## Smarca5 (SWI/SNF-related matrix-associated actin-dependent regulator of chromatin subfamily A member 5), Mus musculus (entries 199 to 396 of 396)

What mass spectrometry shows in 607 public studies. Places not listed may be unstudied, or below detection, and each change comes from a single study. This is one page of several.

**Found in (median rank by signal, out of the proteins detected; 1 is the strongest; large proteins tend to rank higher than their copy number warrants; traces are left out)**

* iKras PDAC cells  no. 1500 of 5100 (1 study)
* Hoxb8-derived neutrophils  no. 1300 of 3900 (1 study)
* MII oocytes  no. 1600 of 5200 (2 studies, 1500 to 1600)
* astrocytes  no. 1800 of 6800 (2 studies, 1500 to 2100)
* bone marrow-derived dendritic cells (Mus musculus with Murine coronavirus)  no. 1100 of 2600 (1 study)
* right atrium  no. 1600 of 5500 (2 studies, 1500 to 1800)
* tendon  no. 1300 of 3600 (1 study)
* lung  no. 1700 of 5700 (18 studies, middle half 1300 to 1900)
* oocytes  no. 1300 of 3700 (3 studies, 1300 to 1700)
* C2C12 myotubes  no. 1600 of 5400 (2 studies, 1400 to 1900)
* jejunum  no. 1500 of 4500 (4 studies, 700 to 2700)
* cardiac endothelial cells  no. 1000 of 2100 (1 study)
* intestinal crypts  no. 1400 of 3800 (2 studies, 12 to 2800)
* late 1-cell embryo  no. 1600 of 5200 (2 studies, 1600 to 1700)
* Hoxb8-derived macrophages  no. 1600 of 5100 (2 studies, 1300 to 1900)
* pancreatic epithelial cells  no. 1700 of 5400 (1 study)
* activated T cells  no. 1100 of 2300 (1 study)
* kidney tubules  no. 1800 of 6100 (2 studies, 1800 to 1900)
* pericytes  no. 1700 of 5000 (1 study)
* intestine  no. 1900 of 6000 (4 studies, 970 to 2900)
* cardiomyocytes  no. 1800 of 5800 (2 studies, 1500 to 2100)
* left atrium  no. 1800 of 5300 (2 studies, 1700 to 2000)
* cerebellum  no. 1700 of 4500 (10 studies, middle half 1300 to 2100)
* sublingual gland  no. 1600 of 3900 (1 study)
* soleus muscle  no. 1700 of 4700 (2 studies, 500 to 3000)
* hepatocytes  no. 2100 of 6600 (3 studies, 980 to 2200)
* late 2-cell embryo  no. 1900 of 5200 (2 studies, 1700 to 2100)
* cecum  no. 1700 of 4200 (1 study)
* gonadal white adipocytes  no. 2300 of 7600 (1 study)
* heart  no. 1800 of 4900 (11 studies, middle half 1100 to 2500)
* kidney abscess (Mus musculus with Staphylococcus aureus)  no. 1200 of 2100 (1 study)
* pancreatic islets  no. 2100 of 5900 (5 studies, 1700 to 2700)
* kidney  no. 2000 of 5800 (19 studies, middle half 1600 to 2900)
* RIL-175 cells  no. 1200 of 1900 (1 study)
* dorsal root ganglion  no. 2400 of 7900 (3 studies, 1000 to 2600)
* submandibular gland  no. 1700 of 3900 (1 study)
* TtT/GF cells  no. 1200 of 2000 (1 study)
* lymph node fibroblastic reticular cells  no. 1500 of 2800 (1 study)
* colon absorptive progenitor cells  no. 1100 of 1600 (1 study)
* large intestine  no. 2500 of 7300 (1 study)
* back skin dermis  no. 1300 of 1900 (1 study)
* colon  no. 1800 of 3700 (10 studies, middle half 1600 to 1900)
* sciatic nerve  no. 2400 of 6700 (4 studies, 2200 to 2800)
* brain endothelial cells  no. 1900 of 4300 (5 studies, 790 to 2400)
* cerebral cortex  no. 2400 of 6600 (7 studies, 550 to 4300)
* nucleus pulposus  no. 2000 of 4300 (1 study)
* visceral adipose tissue  no. 2800 of 8700 (1 study)
* subcutaneous adipose tissue  no. 2800 of 8700 (1 study)
* stomach  no. 2600 of 7700 (3 studies, 1600 to 2900)
* hippocampal CA pyramidal cell layer  no. 1900 of 3800 (1 study)
* reprogrammed hepatocytes  no. 1900 of 3800 (1 study)
* adipose tissue  no. 2500 of 6500 (1 study)
* striatum  no. 2600 of 7200 (4 studies, 1200 to 3300)
* lens  no. 1700 of 3100 (2 studies, 1600 to 1900)
* prefrontal cortex  no. 2400 of 5600 (4 studies, 2100 to 2800)
* calvarial osteoblasts  no. 2200 of 4800 (1 study)
* brain  no. 2500 of 6000 (26 studies, middle half 1800 to 3100)
* liver  no. 2300 of 5400 (55 studies, middle half 1700 to 3100)
* primary neurons  no. 3100 of 9200 (1 study)
* 3T3-L1 adipocytes  no. 1800 of 3000 (1 study)
* epididymal white adipose tissue  no. 2500 of 5500 (4 studies, 1700 to 3700)
* muscle-tendon junction  no. 2000 of 3400 (1 study)
* pancreas  no. 2900 of 7400 (2 studies, 2900 to 3000)
* olfactory bulb  no. 2500 of 5200 (2 studies, 2300 to 2700)
* subcutaneous white adipose tissue  no. 3000 of 7100 (2 studies, 2700 to 3200)
* prostate  no. 2000 of 3100 (2 studies, 1900 to 2100)
* gonadal adipose tissue  no. 2900 of 6400 (1 study)
* skeletal muscle  no. 2700 of 5600 (4 studies, 1300 to 3200)
* brown adipose tissue  no. 2700 of 5300 (6 studies, 900 to 3900)
* circle of Willis  no. 2400 of 4000 (1 study)
* embryonic cerebral cortex  no. 3000 of 6200 (2 studies, 2500 to 3500)
* hippocampus  no. 3000 of 6000 (15 studies, middle half 2300 to 3800)
* left ventricle  no. 2800 of 4900 (4 studies, 1100 to 3300)
* right ventricle  no. 2800 of 4800 (2 studies, 2200 to 3300)
* sperm  no. 2800 of 4700 (2 studies, 2700 to 2900)
* aorta  no. 2800 of 4600 (2 studies, 2500 to 3000)
* cortico-hippocampal neurons  no. 2600 of 4000 (1 study)
* quadriceps muscle  no. 2800 of 4000 (1 study)
* mini-oocytes  no. 3400 of 6000 (1 study)
* hypothalamus  no. 4000 of 6700 (4 studies, 2600 to 4600)

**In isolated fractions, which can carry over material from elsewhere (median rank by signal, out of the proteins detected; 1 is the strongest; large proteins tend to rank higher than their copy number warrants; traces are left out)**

* embryonic stem cells, mitotic chromosomes  no. 24 of 3100 (1 study)
* early differentiated embryonic stem cells, chromatin  no. 72 of 4200 (1 study)
* embryonic fibroblasts, chromatin gradient fraction 2  no. 53 of 1900 (1 study)
* embryonic stem cells, chromatin  no. 78 of 3400 (6 studies, 42 to 210)
* epiblast stem cells, chromatin  no. 88 of 4000 (1 study)
* pluripotent stem cells, chromatin  no. 120 of 5600 (1 study)
* forebrain excitatory neurons, nucleus  no. 92 of 2100 (1 study)
* embryonic fibroblasts, chromatin gradient fraction 3  no. 64 of 990 (1 study)
* liver, pericentric heterochromatin  no. 96 of 2100 (1 study)
* embryonic stem cells, nuclear extract  no. 120 of 3200 (2 studies, 110 to 140)
* brain, pericentric heterochromatin  no. 130 of 2800 (1 study)
* leptotene/zygotene spermatocytes, chromatin  no. 100 of 1700 (1 study)
* pachytene/diplotene/diakinesis spermatocytes, chromatin  no. 110 of 2000 (1 study)
* C2C12 cells, nucleus  no. 240 of 5800 (1 study)
* embryonic stem cells, nucleus  no. 230 of 4200 (3 studies, 33 to 620)
* pancreas, soluble fraction  no. 250 of 4000 (1 study)
* embryonic fibroblasts, chromatin gradient fraction 4  no. 190 of 1900 (1 study)
* retina outer nuclear layer, outer nuclear layer  no. 240 of 3200 (1 study)
* stem cells, chromatin  no. 430 of 4300 (1 study)
* RAW264.7 cells, phagosomes  no. 390 of 2800 (1 study)
* liver, extracellular matrix  no. 450 of 2800 (1 study)
* SCLC cells, extracellular vesicles  no. 460 of 2300 (1 study)
* MH-S cells, extracellular vesicles  no. 720 of 4300 (1 study)
* cerebral cortex, synaptoneurosomes  no. 1100 of 8600 (1 study)
* brain, nucleus  no. 750 of 3100 (1 study)
* induced regulatory T cells, cell surface  no. 660 of 2400 (1 study)
* liver, membranes  no. 810 of 3400 (1 study)
* bone marrow, membranes  no. 1300 of 8500 (1 study)
* brown adipose tissue, mitochondria  no. 990 of 4300 (1 study)
* iKras PDAC cells, OOPS organic phase  no. 800 of 2800 (1 study)
* T-cell blasts, T-cell immunological synaptosomes  no. 900 of 3300 (1 study)
* bone marrow neutrophils, neutrophil extracellular traps  no. 1100 of 4600 (1 study)
* dermal microvascular endothelial cells, extracellular vesicles  no. 940 of 3300 (1 study)
* spinal cord, insoluble fraction  no. 1100 of 3800 (1 study)
* heart, membranes  no. 1200 of 4900 (1 study)
* liver, post-nuclear supernatant  no. 1100 of 3800 (1 study)
* bone marrow, cytoplasm  no. 1600 of 7300 (1 study)
* gonadal white adipocytes, culture medium  no. 1600 of 6900 (1 study)
* brain microvessels, microvascular fragments  no. 2100 of 9100 (1 study)
* C2C12 cells, cytoplasm  no. 2000 of 6900 (1 study)

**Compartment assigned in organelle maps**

* nucleus  kidney, liver, RAW264.7 cells

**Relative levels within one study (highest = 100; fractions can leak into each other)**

* blastocyst 100, morula 37, 4-cell embryo 10, 8-cell embryo 4, down to 1-cell embryo 3
* blastocyst 100, morula 63, 8-cell embryo 51, MII oocytes 25, down to late 2-cell embryo 16
* liver pericentric heterochromatin 100, brain pericentric heterochromatin 70, brain nucleus 6, liver nucleus 5
* microglia 100, cultured microglia 28, BV-2 cells 22
* cerebellum 100, hippocampus 42, cerebral cortex 39
* bone marrow 100, small intestine 96, lung 58, spleen 58, down to heart 23
* fractions of neural stem cells: nucleus 100, whole 8, cytosol 4
* cerebellum 100, olfactory bulb 60, septum 51, tectum 47, down to frontal cortex 42
* fractions of 4T1 cells: small extracellular vesicles 100, blebbisomes 48, large extracellular vesicles 39, 2800 g pellet 25

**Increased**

* mouse oocytes and preimplantation embryos; 8-cell embryo vs 4-cell embryo: 2.5x (n=3)
* blastocysts from C57BL/6J female x PWK/PhJ male mice, cultured in vitro from 8-cell embryos vs full-grown oocytes of C57BL/6J female mice; blastocyst vs full-grown oocyte: quantified only in Blastocyst (n=2)
* EpCAM+ colonic epithelial cells sorted from distal colon of C57BL/6 mice; CRM12 C. rodentium-attached cells (6 dpi) vs uninfected: 1.3x (n=3)
* mouse embryonic fibroblasts and early iPSC colonies during reprogramming with Yamanaka factors; CYLD-deficient vs wild-type, day 4 of reprogramming: 1.8x (n=3)
* epididymal visceral white adipose tissue of mice; 4 weeks high-fat diet then 4 weeks chow vs 8 weeks regular chow: 2.7x (n=5)
* intestinal epithelial cells isolated from the colon of mice; wild-type Citrobacter rodentium infection vs uninfected: 1.3x (n=2)
* kidney of adult mice; unilateral ureteral obstruction vs sham operation: 5.9x (n=5)
* mouse embryonic fibroblast (MEF) cells; osmotic stress (sucrose 450 mosm/L, 24 h) vs control medium, both mock transfected: 1.6x (n=5)
* mouse oocytes and pre-implantation embryos, zona pellucida removed; morula vs 8-cell embryo: 9.4x (n=2)
* primary hepatocytes isolated from liver of adult male C57BL/6NTac mice and 2D-cultured vs liver of adult male C57BL/6NTac mice; 24 h 2D culture of primary hepatocytes vs whole liver: 2x (n=8)
* sciatic nerve of 4-week-old male mice; spared nerve injury vs sham surgery, 14 days after: 1.6x (n=6)
* superior mesenteric artery of 14-week-old mice; smooth muscle-specific LRP1 knockout vs wild type: 1.7x (n=4)

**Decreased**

* membrane fraction of bone marrow cells from INR leukemic mice co-cultured with bone marrow endothelial cells; Compound 27 Elovl1 inhibitor (7 days) vs vehicle: 2.2x (n=3)
* brain of C57BL/6J mice; 4 weeks vs 1 week of age: 1.6x (n=9)
* cultured early preimplantation embryos of mice; cycloheximide (12 h) vs untreated (12 h): 2.9x (n=2)
* inguinal white adipose tissue of adult male C57BL/6J mice; high-fat diet-induced obesity vs chow-fed control: 2.5x (n=5)
* mini-gut organoids grown from mouse Lgr5+ intestinal stem cells in Matrigel; differentiated enterocyte-like state (Wnt inhibition with IWP-2) vs crypt-like state (Wnt stimulation with CHIR99021): 2x (n=3)
* mini-gut organoids grown in Matrigel from mouse Lgr5+ intestinal stem cells; differentiated (Wnt inhibition, IWP-2) vs crypt-like (Wnt stimulation, CHIR99021): 1.9x (n=3)
* kidney of C57BL/6J mice; 4 weeks vs 1 week of age: 1.8x (n=10)
* whole lenses of postnatal day 1 C57BL/6J mice vs whole lenses of embryonic day 15.5 C57BL/6J mice; postnatal day 1 vs embryonic day 15.5, wild type: 1.4x (n=3)
* liver of C57BL/6J mice; 4 weeks vs 1 week of age: 1.5x (n=10)
* cultured primary mouse mast cells; IgE and IL-4 vs untreated: 1.9x (n=4)
* cultured primary mouse mast cells; IL-4 and IL-33 vs untreated: 1.6x (n=4)
* cultured primary mouse mast cells; IgE, IL-4 and IL-33 vs untreated: 1.6x (n=4)
* matrix vesicles isolated from extracellular matrix of MC3T3-E1 mouse osteoblast cultures; day 21 vs day 7 of osteogenic differentiation: 2.3x (n=3)
* mouse MH22a hepatoma cells; tirapazamine-resistant subline (kept in 5 µM tirapazamine) vs parental line: 1.3x (n=3)
* neocortex lysate of CD-1 mice; P0 vs E17: 3.5x (n=3)
* mouse NIH-3T3 fibroblasts; valinomycin vs vehicle: 2.4x (n=3)
* oocytes isolated from mouse ovaries; postnatal day 15 vs day 10: 4.2x (n=6)
* pancreatic islets of female mice; beta-cell Vps41 knockout vs floxed control: 1.7x (n=3)
* primary myoblasts isolated from mouse gastrocnemius muscle and expanded in culture; ERK inhibitor (24 h) vs DMSO: 1.7x (n=3)
* retinas of young adult C57BL/6J mice raised in the dark until P28 then in cyclic light; rd10 retinal degeneration vs wild type: 1.6x (n=6)
* sorted male germ cells from mouse testis; round spermatids vs late diplotene spermatocytes: 1.8x (n=3)

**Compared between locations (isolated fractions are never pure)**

* Mus musculus brain; pericentric heterochromatin vs whole nuclei, brain: 8.2x higher (n=3)
* Mus musculus; brain capillary fraction vs whole brain lysate: 5.6x higher (n=4)
* Mus musculus; isolated brain endothelial cells vs full brain tissue: 9.8x higher (n=4)
* Mus musculus; cerebellum vs frontal cortex: 2.3x higher (n=8)
* Mus musculus nucleus; oligodendrocyte nuclei vs neuronal nuclei: 4.8x higher (n=4)
* Mus musculus; dentate gyrus granule cells vs CA pyramidal cells: 5.1x higher (n=2)
* fractions of E14 mouse embryonic stem cells; nuclear extract vs cytosolic fraction: 34x higher (n=2)
* Mus musculus; Lgr5-high cells vs Lgr5-low cells: 1.5x higher (n=12)
* Mus musculus liver; pericentric heterochromatin vs whole nuclei, liver: 21x higher (n=3)
* Mus musculus nuclear extract; lung vs liver, ZT7: 1.6x lower (n=3)
* mouse neural stem cells; nucleus vs whole cell input: 12x higher (n=4)
* mouse neural stem cells; nucleus vs cytosol: 22x higher (n=4)
* Mus musculus; podocytes vs endothelial cells: 1.6x lower (n=5)
* Mus musculus; outer nuclear layer vs photoreceptor segments, in control mice: 9.4x higher (n=6)
* Mus musculus T-cell blasts; TIS vs parental cell lysate: 6.9x lower (n=3)
* Mus musculus T-cell blasts; exosomes vs parental cell lysate: 3.8x lower (n=3)
* Mus musculus T-cell blasts; TIS vs parental cell lysate: 2x lower (n=3)
* Mus musculus T-cell blasts; exosomes vs parental cell lysate: 7.2x lower (n=3)
* soleus muscle of mice, dissected into parts; tendon vs central muscle: 2.1x higher (n=4)
* soleus muscle of mice, dissected into parts; tendon vs muscle-tendon junction: 2.4x higher (n=4)

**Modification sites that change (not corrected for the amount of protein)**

* S115 phosphorylation (Q91ZW3): mouse 3T3-L1 adipocytes differentiated in culture; dexamethasone vs untreated, both insulin-stimulated: 1.6x lower (n=4)
* S115 phosphorylation (Q91ZW3): mouse 3T3-L1 adipocytes differentiated in culture; dexamethasone vs untreated, both unstimulated: 2x lower (n=4)
* S115 phosphorylation (Q91ZW3): mouse Ba/F3 pro-B cells expressing JAK2; EPO vs untreated, wild-type JAK2: 1.5x higher (n=4)
* S115 phosphorylation (Q91ZW3): mouse Ba/F3 pro-B cells expressing JAK2; ruxolitinib and EPO vs EPO alone, wild-type JAK2: 1.6x lower (n=4)
* S115 phosphorylation (Q91ZW3): Erk1-knockout, Erk2-null mouse embryonic stem cells expressing analogue-sensitive Erk2 Q103A and inducible cRAF-ErT2; 4OHT induction of cRAF-ErT2 (2 h) vs non-induced, both with DMSO: 1.9x higher (n=3)
* S115 phosphorylation (Q91ZW3): mouse NMuMG mammary epithelial cells stably expressing the indicated construct; Fgfr2 lacking exon 18 overexpression vs GFP: 1.7x lower (n=4)
* S136 phosphorylation (Q91ZW3): Erk1-knockout, Erk2-null mouse embryonic stem cells expressing analogue-sensitive Erk2 Q103A and inducible cRAF-ErT2; 4OHT induction of cRAF-ErT2 (2 h) vs non-induced, both with DMSO: 2.1x higher (n=3)
* S136 phosphorylation (Q91ZW3): Erk1-knockout, Erk2-null mouse embryonic stem cells expressing analogue-sensitive Erk2 Q103A and inducible cRAF-ErT2; 1-NM-PP1 vs DMSO pretreatment, both with 4OHT induction: 1.6x lower (n=3)
* S65 phosphorylation (Q91ZW3): mouse Ba/F3 pro-B cells expressing JAK2; JAK2 V617F vs wild-type JAK2, both untreated: 1.5x higher (n=4)
* S65 phosphorylation (Q91ZW3): mouse Ba/F3 pro-B cells expressing JAK2; EPO vs untreated, wild-type JAK2: 1.5x lower (n=4)
* S65 phosphorylation (Q91ZW3): mouse Ba/F3 pro-B cells expressing JAK2; ruxolitinib and EPO vs EPO alone, wild-type JAK2: 1.9x higher (n=4)
* T112 phosphorylation (Q91ZW3): Erk1-knockout, Erk2-null mouse embryonic stem cells expressing analogue-sensitive Erk2 Q103A and inducible cRAF-ErT2; 4OHT induction of cRAF-ErT2 (2 h) vs non-induced, both with DMSO: 2.2x higher (n=3)
* T112 phosphorylation (Q91ZW3): Erk1-knockout, Erk2-null mouse embryonic stem cells expressing analogue-sensitive Erk2 Q103A and inducible cRAF-ErT2; 1-NM-PP1 vs DMSO pretreatment, both with 4OHT induction: 1.6x lower (n=3)
* T112 phosphorylation (Q91ZW3): mouse NIH3T3 cell clones stably expressing human Erk1; day 3 vs day 1 after plating, wild-type Erk1: 2.4x lower (n=3)
* T55 phosphorylation (Q91ZW3): mouse 3T3-L1 adipocytes differentiated in culture; dexamethasone vs untreated, both insulin-stimulated: 2.6x higher (n=4)